Cavia porcellus FARSA (AA_TRNA_LIGASE_II domain-containing protein) [H0UUQ7]

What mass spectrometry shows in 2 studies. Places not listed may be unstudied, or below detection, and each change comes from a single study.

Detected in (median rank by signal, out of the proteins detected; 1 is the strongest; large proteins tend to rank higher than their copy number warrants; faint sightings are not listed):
retina [#630 of 6600 (1 study)]
choroid [#720 of 6700 (1 study)]
sclera [#1200 of 6100 (1 study)]
cochlea [#560 of 1300 (1 study)]